== RNA helicase (l(2)37Cb) in Drosophila melanogaster ==

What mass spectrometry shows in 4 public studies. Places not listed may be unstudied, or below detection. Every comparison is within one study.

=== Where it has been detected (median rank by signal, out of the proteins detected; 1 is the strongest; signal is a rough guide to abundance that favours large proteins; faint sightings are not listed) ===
prepupa | no. 2100 of 6900 (1 study)
larva | no. 1900 of 5000 (1 study)
S2R+ cells | no. 2000 of 4200 (1 study)

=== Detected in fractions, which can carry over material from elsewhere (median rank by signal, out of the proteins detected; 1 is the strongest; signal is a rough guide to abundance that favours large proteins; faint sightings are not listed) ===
embryo, nucleus | no. 950 of 3600 (1 study)

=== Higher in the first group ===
dissected guts of adult male Drosophila melanogaster; P. entomophila infection (16 h) vs uninfected: quantified only in male 16 h infected (n=5)